Title: Homo sapiens RPL24 – Large ribosomal subunit protein eL24 [P83731] (entries 1 to 251 of 1259)

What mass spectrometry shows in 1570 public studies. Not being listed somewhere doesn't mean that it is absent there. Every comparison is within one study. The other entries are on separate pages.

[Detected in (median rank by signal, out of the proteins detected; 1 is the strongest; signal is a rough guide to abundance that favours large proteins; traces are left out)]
  Merkel cell carcinoma xenograft tumor (Homo sapiens with Mus musculus)  no. 60 of 11000 (1 study)
  VL-17A cells  no. 64 of 6100 (1 study)
  SK-MEL-147 cells  no. 91 of 8000 (1 study)
  olfactory neuroepithelial cells  no. 56 of 2900 (1 study)
  NCI-H660 cells  no. 100 of 9500 (1 study)
  EGI-1 cells  no. 92 of 5800 (1 study)
  SEM cells  no. 120 of 8100 (1 study)
  SK-N-BE(2)-C cells  no. 95 of 4700 (1 study)
  iPSC-derived dopaminergic neurons  no. 130 of 8800 (1 study)
  medulloblastoma tumor  no. 140 of 8300 (1 study)
  BLM cells  no. 140 of 7700 (1 study)
  HEK293T cells (Homo sapiens with Human immunodeficiency virus 2)  no. 44 of 820 (1 study)
  pluripotent stem cells  no. 120 of 5600 (1 study)
  KM12C cells  no. 130 of 6800 (1 study)
  LPS141 cells  no. 130 of 6600 (1 study)
  lymphoma cell lines  no. 150 of 9100 (1 study)
  Flp-In 293 cells  no. 140 of 7700 (1 study)
  SK-MEL-2 cells  no. 130 of 6600 (1 study)
  LNCaP AI cells  no. 130 of 6700 (1 study)
  oral squamous cell carcinoma  no. 110 of 4600 (1 study)
  brain endothelial cells  no. 160 of 8500 (1 study)
  HEK293T cells (Homo sapiens with Human immunodeficiency virus 1)  no. 49 of 800 (1 study)
  lung endothelial cells  no. 170 of 8500 (1 study)
  NCI-H2030 cells  no. 140 of 5600 (2 studies, 100 to 170)
  BEAS-2B cells  no. 130 of 5100 (2 studies, 100 to 170)
  HEK293A cells  no. 130 of 4400 (1 study)
  KM12SM cells  no. 160 of 6700 (1 study)
  KM12L4a cells  no. 140 of 5600 (1 study)
  iPSC-derived endothelial cells  no. 160 of 6700 (1 study)
  kidney endothelial cells  no. 180 of 8500 (1 study)
  MD55A3 cells  no. 180 of 7700 (1 study)
  HCC1937 cells  no. 130 of 4100 (1 study)
  blood outgrowth endothelial cells  no. 190 of 8300 (1 study)
  imBMEP-A cells  no. 120 of 3500 (1 study)
  neuroepithelial stem cells  no. 120 of 3200 (1 study)
  IMR-90 cells  no. 180 of 7500 (1 study)
  metastatic pancreatic ductal adenocarcinoma tumor  no. 180 of 7000 (1 study)
  trophectoderm-like cells  no. 200 of 8600 (1 study)
  iPSC-derived cardiomyocyte differentiation culture  no. 140 of 4400 (1 study)
  ES-2 cells  no. 150 of 4800 (1 study)
  1321N1 cells  no. 230 of 11000 (1 study)
  293T cells (Homo sapiens with Severe acute respiratory syndrome coronavirus 2)  no. 200 of 7600 (1 study)
  JHOC-5 cells  no. 190 of 6900 (2 studies, 130 to 250)
  RD cells  no. 200 of 7700 (2 studies, 200 to 210)
  DAOY cells  no. 180 of 5900 (2 studies, 160 to 200)
  melanoma tumor  no. 120 of 2700 (1 study)
  NCI-H23 cells  no. 170 of 5400 (2 studies, 140 to 210)
  MFM223 and MDA-MB-231 cells  no. 200 of 6900 (1 study)
  B-ALL cells  no. 100 of 1800 (1 study)
  decidua  no. 100 of 1900 (1 study)
  HEK293 Flp-In cells  no. 220 of 8400 (1 study)
  limbal epithelial stem cells  no. 150 of 4100 (1 study)
  MEG-01 cells  no. 210 of 7300 (2 studies, 180 to 240)
  Huh7 cells  no. 200 of 6500 (14 studies, middle half 140 to 410)
  neural progenitor cells  no. 210 of 7300 (3 studies, 120 to 440)
  QBI-293 cells  no. 210 of 7000 (1 study)
  HT-1080 cells  no. 180 of 5000 (5 studies, 120 to 510)
  liver endothelial cells  no. 230 of 8400 (1 study)
  KM12 cells  no. 190 of 5500 (2 studies, 120 to 260)
  hematopoietic stem cells  no. 150 of 3500 (1 study)
  LS180 cells  no. 270 of 11000 (1 study)
  patient-derived tumoroids  no. 210 of 6600 (1 study)
  SW620 cells  no. 210 of 6500 (5 studies, 160 to 440)
  HaCaT cells (Homo sapiens with Human alphaherpesvirus 1)  no. 200 of 5800 (1 study)
  endothelial colony forming cells  no. 240 of 8300 (1 study)
  glioma stem cells  no. 220 of 7000 (3 studies, 74 to 320)
  RCC4 cells  no. 210 of 6300 (1 study)
  cardiac endothelial cells  no. 250 of 8400 (1 study)
  iPSC-derived midbrain progenitor cells  no. 220 of 6700 (1 study)
  A2780 cells  no. 210 of 6100 (4 studies, 190 to 870)
  SK-BR-3 cells  no. 200 of 5600 (3 studies, 180 to 430)
  HAP1 cells  no. 230 of 7000 (12 studies, middle half 140 to 340)
  NIH:OVCAR-3 cells  no. 190 of 4900 (1 study)
  vertebra bone marrow  no. 200 of 5400 (1 study)
  Ramos cells  no. 180 of 4500 (5 studies, 86 to 520)
  rectal cancer  no. 180 of 4000 (1 study)
  143B cells  no. 190 of 4500 (1 study)
  melanoma  no. 240 of 7300 (3 studies, 230 to 950)
  A375R cells  no. 210 of 5600 (1 study)
  A375 cells  no. 210 of 5500 (15 studies, middle half 140 to 360)
  SK-HEP-1 cells  no. 170 of 3600 (1 study)
  hCMEC/D3 cells  no. 220 of 5500 (2 studies, 180 to 260)
  low-grade serous ovarian carcinoma cell lines  no. 220 of 5500 (1 study)
  embryonic stem cells  no. 250 of 7100 (6 studies, 74 to 710)
  hESC-derived organoids  no. 250 of 7200 (1 study)
  T-REx-293 cells  no. 250 of 7100 (2 studies, 230 to 260)
  skin organoid epidermis  no. 250 of 7100 (1 study)
  AGS cells  no. 220 of 5300 (3 studies, 190 to 320)
  aortic endothelial cells  no. 230 of 6100 (2 studies, 170 to 300)
  fibroblasts  no. 230 of 5700 (6 studies, 160 to 630)
  SUM159PT cells  no. 220 of 5600 (6 studies, 73 to 530)
  brain organoids (Homo sapiens with Oropouche virus)  no. 220 of 5200 (1 study)
  H1299 cells  no. 260 of 7300 (3 studies, 190 to 4100)
  HBEC3-KT cells  no. 210 of 4600 (1 study)
  activated CD4+ T cells  no. 180 of 3400 (1 study)
  ventricular zone  no. 160 of 2600 (1 study)
  OV81.2 cells  no. 260 of 7200 (1 study)
  colorectal adenoma  no. 220 of 5200 (2 studies, 120 to 320)
  IGROV1 cells  no. 220 of 5200 (1 study)
  diffuse intrinsic pontine glioma cells  no. 160 of 2600 (1 study)
  bronchial epithelial cells  no. 190 of 3700 (3 studies, 180 to 780)
  hTERT RPE-1 cells  no. 270 of 7100 (3 studies, 150 to 310)
  SK-MEL-28 cells  no. 270 of 7000 (2 studies, 170 to 360)
  ovarian carcinoma  no. 210 of 4400 (1 study)
  SD-1 cells  no. 240 of 5700 (1 study)
  MOLM-13 cells  no. 230 of 4800 (4 studies, 69 to 910)
  cholangiocytes  no. 280 of 7500 (1 study)
  OCI-AML2 cells  no. 240 of 5200 (2 studies, 200 to 280)
  tumor  no. 260 of 6200 (1 study)
  SIG-M5 cells  no. 250 of 5800 (1 study)
  SK-N-BE(2) cells  no. 270 of 6600 (2 studies, 81 to 450)
  jejunal enteroids  no. 270 of 6700 (1 study)
  293T cells  no. 250 of 5400 (2 studies, 200 to 300)
  PC-3 and PC-3M cells  no. 180 of 2600 (1 study)
  neural stem cells  no. 310 of 8400 (2 studies, 130 to 500)
  MV4-11 cells  no. 270 of 6300 (6 studies, 66 to 450)
  H9 embryonic stem cells  no. 230 of 4600 (1 study)
  LN-18 cells  no. 160 of 2300 (1 study)
  WM239A cells  no. 300 of 7200 (1 study)
  luminal progenitor cells  no. 270 of 5800 (1 study)
  iPSC-derived cardiac cells  no. 290 of 6800 (1 study)
  KG-1a cells  no. 270 of 6000 (1 study)
  pelvis bone marrow  no. 260 of 5500 (1 study)
  Ewing sarcoma xenograft tumors (Homo sapiens with Mus musculus)  no. 260 of 5600 (1 study)
  HEK293 cells  no. 260 of 5400 (53 studies, middle half 160 to 400)
  SCC-25 cells  no. 200 of 3300 (1 study)
  AC16 cells (Homo sapiens with Severe acute respiratory syndrome coronavirus 2)  no. 240 of 4400 (1 study)
  HEL92.1.7 cells  no. 280 of 5800 (1 study)
  HEL cells  no. 270 of 5500 (1 study)
  CuFi-5 cells  no. 220 of 3700 (1 study)
  H441 cells  no. 320 of 7600 (3 studies, 230 to 660)
  HPNE cells  no. 190 of 2600 (2 studies, 180 to 200)
  Ishikawa cells  no. 270 of 5400 (2 studies, 260 to 280)
  OMM2.5 cells  no. 210 of 3400 (1 study)
  C3A cells  no. 220 of 3400 (1 study)
  teratoma  no. 220 of 3400 (1 study)
  iPSC-derived cardioids  no. 250 of 4600 (1 study)
  induced regulatory T cells  no. 220 of 3500 (1 study)
  SQ20B cells  no. 210 of 3200 (1 study)
  LS1034 cells  no. 330 of 7900 (1 study)
  AML cells  no. 290 of 6000 (3 studies, 270 to 1300)
  Burkitt lymphoma tumor  no. 260 of 4900 (1 study)
  JSQ-3 cells  no. 220 of 3300 (1 study)
  tumor pericytes  no. 280 of 5600 (1 study)
  Huh7 cells (Homo sapiens with Zika virus)  no. 160 of 1800 (1 study)
  OKF6/TERT1 cells  no. 250 of 4100 (1 study)
  SW1990 cells  no. 320 of 7000 (1 study)
  iPSC-derived astrocytes (Homo sapiens with JC polyomavirus)  no. 330 of 7600 (1 study)
  adipose-derived stem cells  no. 210 of 3100 (1 study)
  Huh7 xenograft tumor (Homo sapiens with Mus musculus)  no. 260 of 4400 (1 study)
  EOL-1 cells  no. 290 of 5900 (1 study)
  OCI-AML5 cells  no. 300 of 5900 (1 study)
  K562 cells  no. 300 of 5900 (23 studies, middle half 180 to 530)
  HEK293T cells  no. 280 of 5200 (47 studies, middle half 160 to 500)
  SK-N-SH cells (Homo sapiens with Severe acute respiratory syndrome coronavirus 2)  no. 270 of 4600 (1 study)
  breast cell lines  no. 190 of 2300 (1 study)
  KG-1 cells  no. 300 of 6000 (1 study)
  SW480 cells  no. 320 of 6500 (9 studies, middle half 180 to 390)
  A431 cells  no. 310 of 6200 (4 studies, 90 to 570)
  HT-29 cells  no. 340 of 7100 (6 studies, 94 to 440)
  Flp-In T-REx 293 cells  no. 360 of 8300 (1 study)
  MM.1S cells  no. 300 of 5600 (8 studies, middle half 240 to 380)
  fibroblasts (Homo sapiens with human cytomegalovirus)  no. 320 of 6600 (1 study)
  RC-K8 cells  no. 350 of 7800 (1 study)
  Huh7 cells (Homo sapiens with Severe acute respiratory syndrome coronavirus 2)  no. 310 of 5900 (2 studies, 270 to 340)
  BJ-5ta cells  no. 320 of 6400 (1 study)
  LNCaP cells  no. 280 of 5000 (8 studies, middle half 240 to 470)
  HMEC-1 cells  no. 230 of 3300 (1 study)
  NCI-H1975 cells  no. 300 of 5500 (2 studies, 100 to 490)
  microglia  no. 340 of 7200 (1 study)
  LP-1 cells  no. 360 of 8100 (1 study)
  pancreatic islets  no. 280 of 4700 (3 studies, 170 to 600)
  MDA-MB-415 cells  no. 260 of 4000 (1 study)
  gastric cancer cell lines  no. 350 of 7500 (1 study)
  SUP-T1 cells  no. 210 of 2700 (2 studies, 110 to 320)
  midbrain organoids  no. 320 of 6300 (1 study)
  JeKo-1 cells  no. 310 of 5500 (1 study)
  cortical plate  no. 210 of 2600 (1 study)
  dermal fibroblasts  no. 300 of 5300 (10 studies, middle half 270 to 490)
  bone marrow  no. 260 of 3800 (2 studies, 220 to 290)
  AMO-1 cells  no. 260 of 3900 (2 studies, 64 to 460)
  SKM-1 cells  no. 320 of 6000 (1 study)
  OVSAHO cells  no. 300 of 5000 (1 study)
  AC16 cells  no. 340 of 6500 (2 studies, 290 to 380)
  N/TERT-1 keratinocytes  no. 350 of 6900 (1 study)
  RPE1 cells  no. 230 of 3000 (6 studies, 160 to 530)
  H4 cells  no. 300 of 5100 (1 study)
  HLE-B3 cells  no. 290 of 4600 (1 study)
  OECM-1 cells  no. 350 of 6700 (1 study)
  Huh-7 Lunet cells  no. 220 of 2700 (1 study)
  PLB-985 cells  no. 330 of 5900 (1 study)
  UT-7 cells  no. 320 of 5900 (1 study)
  OPM-2 cells  no. 380 of 8100 (1 study)
  DU145 cells  no. 340 of 6200 (2 studies, 260 to 410)
  SCC61 cells  no. 250 of 3300 (1 study)
  HaCaT cells  no. 210 of 2300 (10 studies, middle half 180 to 470)
  MM6 cells  no. 330 of 5900 (1 study)
  MKL-1 cells (Homo sapiens with Merkel cell polyomavirus)  no. 270 of 3900 (1 study)
  OV231 cells  no. 370 of 7200 (1 study)
  MUTZ-3 cells  no. 280 of 4200 (1 study)
  articular cartilage  no. 270 of 3800 (2 studies, 250 to 290)
  THP-1 cells (Homo sapiens with Semliki Forest virus)  no. 300 of 4900 (1 study)
  OCI cells  no. 230 of 2900 (1 study)
  OVCAR-3 cells  no. 380 of 7300 (3 studies, 240 to 380)
  pancreatic neuroendocrine neoplasm  no. 370 of 7000 (1 study)
  22Rv1 cells  no. 310 of 5100 (9 studies, middle half 280 to 470)
  prostate cancer cells  no. 300 of 4500 (4 studies, 140 to 540)
  SiHa cells (Homo sapiens with Human papillomavirus type 16)  no. 280 of 3900 (1 study)
  KCNR cells  no. 410 of 8700 (1 study)
  aortic smooth muscle cells  no. 320 of 5300 (1 study)
  HFFF2 cells (Homo sapiens with Human betaherpesvirus 5)  no. 370 of 6800 (1 study)
  LUHMES cells  no. 300 of 4700 (2 studies, 150 to 460)
  Calu-3 cells  no. 380 of 7400 (2 studies, 190 to 580)
  intrahepatic cholangiocarcinoma cell lines  no. 230 of 2700 (1 study)
  HepG2 cells  no. 350 of 6000 (20 studies, middle half 190 to 580)
  MelJuSo cells  no. 320 of 5000 (2 studies, 100 to 530)
  induced pluripotent stem cells  no. 370 of 6700 (19 studies, middle half 160 to 560)
  Jurkat cells  no. 320 of 5000 (20 studies, middle half 190 to 520)
  RPMI-8226 cells  no. 320 of 4900 (3 studies, 270 to 360)
  CD4+ T cells  no. 330 of 5200 (4 studies, 120 to 530)
  pancreas  no. 270 of 3600 (6 studies, 42 to 540)
  A549-ACE2 cells (Homo sapiens with Severe acute respiratory syndrome-related coronavirus)  no. 340 of 5700 (1 study)
  mammary xenograft tumor (Homo sapiens with Mus musculus)  no. 410 of 8100 (1 study)
  SH-SY5Y cells  no. 390 of 7100 (15 studies, middle half 250 to 570)
  HSC-6 cells  no. 260 of 3200 (1 study)
  CaOV3 cells  no. 330 of 5000 (1 study)
  NB4 cells  no. 320 of 4900 (2 studies, 320 to 330)
  differentiated neurons  no. 260 of 3200 (1 study)
  cytotrophoblast progenitor cells  no. 250 of 2900 (1 study)
  BE(2)-C cells  no. 340 of 5400 (2 studies, 200 to 480)
  cardiac microtissue  no. 270 of 3300 (1 study)
  HUVEC  no. 360 of 6000 (7 studies, 100 to 910)
  KURAMOCHI cells  no. 340 of 5100 (1 study)
  UMRC-2 cells  no. 230 of 2400 (1 study)
  A549-ACE2 cells  no. 360 of 5700 (3 studies, 310 to 700)
  A549 cells (Homo sapiens with Influenza A virus)  no. 400 of 7100 (4 studies, 280 to 580)
  HK-2 cells (Homo sapiens with Severe acute respiratory syndrome coronavirus 2)  no. 310 of 4300 (1 study)
  HCT116 cells  no. 340 of 5100 (34 studies, middle half 240 to 490)
  stem cell-derived cerebral organoids  no. 360 of 5600 (1 study)
  OVCAR-8 cells  no. 370 of 6000 (3 studies, 120 to 400)
  A549 cells  no. 370 of 6200 (32 studies, middle half 230 to 450)
  dermal lymphatic endothelial cells  no. 330 of 4600 (1 study)
  Calu-3 cells (Homo sapiens with Severe acute respiratory syndrome coronavirus 2)  no. 410 of 7400 (4 studies, 140 to 590)
  brainstem organoids  no. 260 of 3000 (1 study)
  MRC-5 cells (Homo sapiens with Simian adenovirus Y25 with Severe acute respiratory syndrome coronavirus 2)  no. 370 of 5900 (1 study)
  embryoid bodies  no. 410 of 7200 (1 study)
  HL-60 cells  no. 330 of 4600 (6 studies, 200 to 690)
  MCF10A cells  no. 280 of 3400 (11 studies, middle half 230 to 340)
  OCI-AML3 cells  no. 320 of 4300 (3 studies, 250 to 350)
  gingival fibroblasts (Homo sapiens with Human alphaherpesvirus 1)  no. 350 of 5200 (1 study)
  RS4;11 cells  no. 370 of 5800 (1 study)